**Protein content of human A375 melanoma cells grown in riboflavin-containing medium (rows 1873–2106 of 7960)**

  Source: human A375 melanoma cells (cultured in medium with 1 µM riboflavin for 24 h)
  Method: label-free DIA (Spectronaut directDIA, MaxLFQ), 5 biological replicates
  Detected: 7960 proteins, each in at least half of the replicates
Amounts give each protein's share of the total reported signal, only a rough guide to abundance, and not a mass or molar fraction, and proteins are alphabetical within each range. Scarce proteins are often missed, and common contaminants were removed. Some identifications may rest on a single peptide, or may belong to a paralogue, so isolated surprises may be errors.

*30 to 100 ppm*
  AATF, Protein AATF [Q9NY61]
  ACSL4, Long-chain-fatty-acid--CoA ligase 4 [O60488]
  ADAM10, Disintegrin and metalloproteinase domain-containing protein 10 [O14672]
  ADPGK, ADP-dependent glucokinase [Q9BRR6]
  AFG2A, ATPase family gene 2 protein homolog A [Q8NB90]
  AHCTF1, Protein ELYS [Q8WYP5]
  ALDH2, Aldehyde dehydrogenase, mitochondrial [P05091]
  ANKRD17, Ankyrin repeat domain-containing protein 17 [O75179]
  AP3D1, AP-3 complex subunit delta-1 [O14617]
  APOO, MICOS complex subunit MIC26 [Q9BUR5]
  ARGLU1, Arginine and glutamate-rich protein 1 [Q9NWB6]
  ARHGAP17, Rho GTPase-activating protein 17 [Q68EM7]
  ARL6IP1, ADP-ribosylation factor-like protein 6-interacting protein 1 [Q15041]
  ARMC6, Armadillo repeat-containing protein 6 [Q6NXE6]
  ATL3, Atlastin-3 [Q6DD88]
  ATP6AP1, V-type proton ATPase subunit S1 [Q15904]
  ATXN10, Ataxin-10 [Q9UBB4]
  AUP1, Lipid droplet-regulating VLDL assembly factor AUP1 [Q9Y679]
  AURKAIP1, Small ribosomal subunit protein mS38 [Q9NWT8]
  BAG6, Large proline-rich protein BAG6 [P46379]
  BTAF1, TATA-binding protein-associated factor 172 [O14981]
  CAMK2D, Calcium/calmodulin-dependent protein kinase type II subunit delta [Q13557]
  CAPNS1, Calpain small subunit 1 [P04632]
  CC2D1A, Coiled-coil and C2 domain-containing protein 1A [Q6P1N0]
  CCDC51, Mitochondrial potassium channel [Q96ER9]
  CCNK, Cyclin-K [O75909]
  CDK7, Cyclin-dependent kinase 7 [P50613]
  CHAMP1, Chromosome alignment-maintaining phosphoprotein 1 [Q96JM3]
  CIP2A, Protein CIP2A [Q8TCG1]
  CISD1, CDGSH iron-sulfur domain-containing protein 1 [Q9NZ45]
  CLASP1, CLIP-associating protein 1 [Q7Z460]
  CLCN7, H(+)/Cl(-) exchange transporter 7 [P51798]
  CMBL, Carboxymethylenebutenolidase homolog [Q96DG6]
  CMC1, COX assembly mitochondrial protein homolog [Q7Z7K0]
  CMSS1, Protein CMSS1 [Q9BQ75]
  CNN2, Calponin-2 [Q99439]
  COPG2, Coatomer subunit gamma-2 [Q9UBF2]
  COX20, Cytochrome c oxidase assembly protein COX20, mitochondrial [Q5RI15]
  CRIP2, Cysteine-rich protein 2 [P52943]
  CRYZL1, Quinone oxidoreductase-like protein 1 [O95825]
  CTSL, Procathepsin L [P07711]
  CUL4A, Cullin-4A [Q13619]
  CWC15, Spliceosome-associated protein CWC15 homolog [Q9P013]
  CYB5R1, NADH-cytochrome b5 reductase 1 [Q9UHQ9]
  CYP4F2, Cytochrome P450 4F2 [P78329]
  DAP3, Small ribosomal subunit protein mS29 [P51398]
  DCTD, Deoxycytidylate deaminase [P32321]
  DDB2, DNA damage-binding protein 2 [Q92466]
  DDI2, Protein DDI1 homolog 2 [Q5TDH0]
  DERA, Deoxyribose-phosphate aldolase [Q9Y315]
  DHCR24, Delta(24)-sterol reductase [Q15392]
  DHX16, Pre-mRNA-splicing factor ATP-dependent RNA helicase DHX16 [O60231]
  DHX37, Probable ATP-dependent RNA helicase DHX37 [Q8IY37]
  DNTTIP2, Deoxynucleotidyltransferase terminal-interacting protein 2 [Q5QJE6]
  DPP9, Dipeptidyl peptidase 9 [Q86TI2]
  DTX2, Probable E3 ubiquitin-protein ligase DTX2 [Q86UW9]
  EED, Polycomb protein EED [O75530]
  EFL1, Elongation factor-like GTPase 1 [Q7Z2Z2]
  EIF2B2, Translation initiation factor eIF2B subunit beta [P49770]
  EMC2, ER membrane protein complex subunit 2 [Q15006]
  EMC4, ER membrane protein complex subunit 4 [Q5J8M3]
  EMC7, Endoplasmic reticulum membrane protein complex subunit 7 [Q9NPA0]
  ENOPH1, Enolase-phosphatase E1 [Q9UHY7]
  ERGIC1, Endoplasmic reticulum-Golgi intermediate compartment protein 1 [Q969X5]
  ERLIN2, Erlin-2 [O94905]
  EXOC4, Exocyst complex component 4 [Q96A65]
  FAH, Fumarylacetoacetase [P16930]
  GAR1, H/ACA ribonucleoprotein complex subunit 1 [Q9NY12]
  GATD3, Glutamine amidotransferase-like class 1 domain-containing protein 3, mitochondrial [P0DPI2]
  GBF1, Golgi-specific brefeldin A-resistance guanine nucleotide exchange factor 1 [Q92538]
  GEMIN4, Gem-associated protein 4 [P57678]
  GIT1, ARF GTPase-activating protein GIT1 [Q9Y2X7]
  GLYR1, Cytokine-like nuclear factor N-PAC [Q49A26]
  GNL3L, Guanine nucleotide-binding protein-like 3-like protein [Q9NVN8]
  GNS, N-acetylglucosamine-6-sulfatase [P15586]
  GPAA1, GPI-anchor transamidase component GPAA1 [O43292]
  GSK3A, Glycogen synthase kinase-3 alpha [P49840]
  GTF3C3, General transcription factor 3C polypeptide 3 [Q9Y5Q9]
  H1-10, Histone H1.10 [Q92522]
  HELLS, Lymphoid-specific helicase [Q9NRZ9]
  HMGA2, High mobility group protein HMGI-C [P52926]
  HNRNPDL, Heterogeneous nuclear ribonucleoprotein D-like [O14979]
  HRAS, GTPase HRas [P01112]
  IGBP1, Immunoglobulin-binding protein 1 [P78318]
  ILVBL, 2-hydroxyacyl-CoA lyase 2 [A1L0T0]
  IWS1, Protein IWS1 homolog [Q96ST2]
  KDM2A, Lysine-specific demethylase 2A [Q9Y2K7]
  KIF2C, Kinesin-like protein KIF2C [Q99661]
  KIF4A, Chromosome-associated kinesin KIF4A [O95239]
  KLC1, Kinesin light chain 1 [Q07866]
  KPNA6, Importin subunit alpha-7 [O60684]
  KTN1, Kinectin [Q86UP2]
  L1RE1, LINE-1 retrotransposable element ORF1 protein [Q9UN81]
  LACTB2, Endoribonuclease LACTB2 [Q53H82]
  LAMC1, Laminin subunit gamma-1 [P11047]
  LANCL2, LanC-like protein 2 [Q9NS86]
  LEO1, RNA polymerase-associated protein LEO1 [Q8WVC0]
  LSG1, Large subunit GTPase 1 homolog [Q9H089]
  LUC7L, Putative RNA-binding protein Luc7-like 1 [Q9NQ29]
  LYAR, Cell growth-regulating nucleolar protein [Q9NX58]
  MAD1L1, Mitotic spindle assembly checkpoint protein MAD1 [Q9Y6D9]
  ME1, NADP-dependent malic enzyme [P48163]
  MFAP1, Microfibrillar-associated protein 1 [P55081]
  MGAT2, Alpha-1,6-mannosyl-glycoprotein 2-beta-N-acetylglucosaminyltransferase [Q10469]
  MINPP1, Multiple inositol polyphosphate phosphatase 1 [Q9UNW1]
  MRPL14, Large ribosomal subunit protein uL14m [Q6P1L8]
  MRPL17, Large ribosomal subunit protein bL17m [Q9NRX2]
  MRPL19, Large ribosomal subunit protein bL19m [P49406]
  MRPL23, Large ribosomal subunit protein uL23m [Q16540]
  MRPL37, Large ribosomal subunit protein mL37 [Q9BZE1]
  MRPL43, Large ribosomal subunit protein mL43 [Q8N983]
  MRPL49, Large ribosomal subunit protein mL49 [Q13405]
  MRPS31, Small ribosomal subunit protein mS31 [Q92665]
  MTA1, Metastasis-associated protein MTA1 [Q13330]
  MYADM, Myeloid-associated differentiation marker [Q96S97]
  MYO18A, Unconventional myosin-XVIIIa [Q92614]
  NAA25, N-alpha-acetyltransferase 25, NatB auxiliary subunit [Q14CX7]
  NCBP2, Nuclear cap-binding protein subunit 2 [P52298]
  NCKAP1, Nck-associated protein 1 [Q9Y2A7]
  NCOA5, Nuclear receptor coactivator 5 [Q9HCD5]
  NDUFAF3, NADH dehydrogenase [ubiquinone] 1 alpha subcomplex assembly factor 3 [Q9BU61]
  NDUFB3, NADH dehydrogenase [ubiquinone] 1 beta subcomplex subunit 3 [O43676]
  NELFA, Negative elongation factor A [Q9H3P2]
  NHP2, H/ACA ribonucleoprotein complex subunit 2 [Q9NX24]
  NIP7, 60S ribosome subunit biogenesis protein NIP7 homolog [Q9Y221]
  NKRF, NF-kappa-B-repressing factor [O15226]
  NOL10, Nucleolar protein 10 [Q9BSC4]
  NSUN5, 28S rRNA (cytosine-C(5))-methyltransferase [Q96P11]
  NUCKS1, Nuclear ubiquitous casein and cyclin-dependent kinase substrate 1 [Q9H1E3]
  OCIAD1, OCIA domain-containing protein 1 [Q9NX40]
  OSBPL9, Oxysterol-binding protein-related protein 9 [Q96SU4]
  PAPSS2, Bifunctional 3'-phosphoadenosine 5'-phosphosulfate synthase 2 [O95340]
  PAWR, PRKC apoptosis WT1 regulator protein [Q96IZ0]
  PCBP3, Poly(rC)-binding protein 3 [P57721]
  PDCD4, Programmed cell death protein 4 [Q53EL6]
  PEX1, Peroxisomal ATPase PEX1 [O43933]
  PHAX, Phosphorylated adapter RNA export protein [Q9H814]
  PHC2, Polyhomeotic-like protein 2 [Q8IXK0]
  PHYKPL, 5-phosphohydroxy-L-lysine phospho-lyase [Q8IUZ5]
  PI4K2A, Phosphatidylinositol 4-kinase type 2-alpha [Q9BTU6]
  PIP4K2C, Phosphatidylinositol 5-phosphate 4-kinase type-2 gamma [Q8TBX8]
  PLCG1, 1-phosphatidylinositol 4,5-bisphosphate phosphodiesterase gamma-1 [P19174]
  PLK1, Serine/threonine-protein kinase PLK1 [P53350]
  PLS3, Plastin-3 [P13797]
  POLA1, DNA polymerase alpha catalytic subunit [P09884]
  POLR3A, DNA-directed RNA polymerase III subunit RPC1 [O14802]
  POLR3F, DNA-directed RNA polymerase III subunit RPC6 [Q9H1D9]
  POTEJ, POTE ankyrin domain family member J [P0CG39]
  PPP1R7, Protein phosphatase 1 regulatory subunit 7 [Q15435]
  PPP1R8, Nuclear inhibitor of protein phosphatase 1 [Q12972]
  PREB, Guanine nucleotide-exchange factor SEC12 [Q9HCU5]
  PRIM2, DNA primase large subunit [P49643]
  PRMT3, Protein arginine N-methyltransferase 3 [O60678]
  PTCD3, Small ribosomal subunit protein mS39 [Q96EY7]
  PURB, Transcriptional regulator protein Pur-beta [Q96QR8]
  PYCR2, Pyrroline-5-carboxylate reductase 2 [Q96C36]
  PYM1, Partner of Y14 and mago [Q9BRP8]
  RAB8A, Ras-related protein Rab-8A [P61006]
  RABGGTA, Geranylgeranyl transferase type-2 subunit alpha [Q92696]
  RANBP3, Ran-binding protein 3 [Q9H6Z4]
  RBIS, Ribosomal biogenesis factor [Q8N0T1]
  RBM17, Splicing factor 45 [Q96I25]
  RBM4, RNA-binding protein 4 [Q9BWF3]
  RBX1, E3 ubiquitin-protein ligase RBX1 [P62877]
  REEP5, Receptor expression-enhancing protein 5 [Q00765]
  RFT1, Man(5)GlcNAc(2)-PP-dolichol translocation protein RFT1 [Q96AA3]
  RHOB, Rho-related GTP-binding protein RhoB [P62745]
  RHOG, Rho-related GTP-binding protein RhoG [P84095]
  RIF1, Telomere-associated protein RIF1 [Q5UIP0]
  RMDN3, Regulator of microtubule dynamics protein 3 [Q96TC7]
  RNASEH2A, Ribonuclease H2 subunit A [O75792]
  RNF2, E3 ubiquitin-protein ligase RING2 [Q99496]
  RPP38, Ribonuclease P protein subunit p38 [P78345]
  S100A2, Protein S100-A2 [P29034]
  SAMD1, Sterile alpha motif domain-containing protein 1 [Q6SPF0]
  SCP2, Sterol carrier protein 2 [P22307]
  SEH1L, Nucleoporin SEH1 [Q96EE3]
  SEMA3B, Semaphorin-3B [Q13214]
  SERPINB1, Leukocyte elastase inhibitor [P30740]
  SH3PXD2A, SH3 and PX domain-containing protein 2A [Q5TCZ1]
  SHMT1, Serine hydroxymethyltransferase, cytosolic [P34896]
  SLC25A1, Tricarboxylate transport protein, mitochondrial [P53007]
  SLC4A1AP, Kanadaptin [Q9BWU0]
  SNX4, Sorting nexin-4 [O95219]
  SOD1, Superoxide dismutase [Cu-Zn] [P00441]
  SORBS2, Sorbin and SH3 domain-containing protein 2 [O94875]
  SOX5, Transcription factor SOX-5 [P35711]
  SPART, Spartin [Q8N0X7]
  SPRY4, Protein sprouty homolog 4 [Q9C004]
  SRI, Sorcin [P30626]
  SRSF9, Serine/arginine-rich splicing factor 9 [Q13242]
  STAU1, Double-stranded RNA-binding protein Staufen homolog 1 [O95793]
  SUMF2, Inactive C-alpha-formylglycine-generating enzyme 2 [Q8NBJ7]
  SURF2, Surfeit locus protein 2 [Q15527]
  TAX1BP3, Tax1-binding protein 3 [O14907]
  TBC1D13, TBC1 domain family member 13 [Q9NVG8]
  TBCE, Tubulin-specific chaperone E [Q15813]
  TELO2, Telomere length regulation protein TEL2 homolog [Q9Y4R8]
  THG1L, Probable tRNA(His) guanylyltransferase [Q9NWX6]
  THOC3, THO complex subunit 3 [Q96J01]
  THOC6, THO complex subunit 6 [Q86W42]
  THUMPD1, THUMP domain-containing protein 1 [Q9NXG2]
  TIMM13, Mitochondrial import inner membrane translocase subunit Tim13 [Q9Y5L4]
  TKFC, Triokinase/FMN cyclase [Q3LXA3]
  TMEM205, Transmembrane protein 205 [Q6UW68]
  TMEM97, Sigma intracellular receptor 2 [Q5BJF2]
  TMX4, Thioredoxin-related transmembrane protein 4 [Q9H1E5]
  TNPO3, Transportin-3 [Q9Y5L0]
  TOMM22, Mitochondrial import receptor subunit TOM22 homolog [Q9NS69]
  TRA2A, Transformer-2 protein homolog alpha [Q13595]
  TRAPPC3, Trafficking protein particle complex subunit 3 [O43617]
  TRAPPC4, Trafficking protein particle complex subunit 4 [Q9Y296]
  TRMT1, tRNA (guanine(26)-N(2))-dimethyltransferase [Q9NXH9]
  TRMT6, tRNA (adenine(58)-N(1))-methyltransferase non-catalytic subunit TRM6 [Q9UJA5]
  TRNT1, CCA tRNA nucleotidyltransferase 1, mitochondrial [Q96Q11]
  TSEN15, tRNA-splicing endonuclease subunit Sen15 [Q8WW01]
  TSEN34, tRNA-splicing endonuclease subunit Sen34 [Q9BSV6]
  TSNAX, Translin-associated protein X [Q99598]
  TUBGCP2, Gamma-tubulin complex component 2 [Q9BSJ2]
  UBE2R2, Ubiquitin-conjugating enzyme E2 R2 [Q712K3]
  UBL5, Ubiquitin-like protein 5 [Q9BZL1]
  UBP1, Upstream-binding protein 1 [Q9NZI7]
  UBR5, E3 ubiquitin-protein ligase UBR5 [O95071]
  USP15, Ubiquitin carboxyl-terminal hydrolase 15 [Q9Y4E8]
  UTP25, U3 small nucleolar RNA-associated protein 25 homolog [Q68CQ4]
  VPS45, Vacuolar protein sorting-associated protein 45 [Q9NRW7]
  WDR12, Ribosome biogenesis protein WDR12 [Q9GZL7]
  WDR17, WD repeat-containing protein 17 [Q8IZU2]
  XAB2, Pre-mRNA-splicing factor SYF1 [Q9HCS7]
  YTHDF2, YTH domain-containing family protein 2 [Q9Y5A9]
  ZC3H15, Zinc finger CCCH domain-containing protein 15 [Q8WU90]
  ZDHHC20, Palmitoyltransferase ZDHHC20 [Q5W0Z9]
  ZNF444, Zinc finger protein 444 [Q8N0Y2]
  ZNF638, Zinc finger protein 638 [Q14966]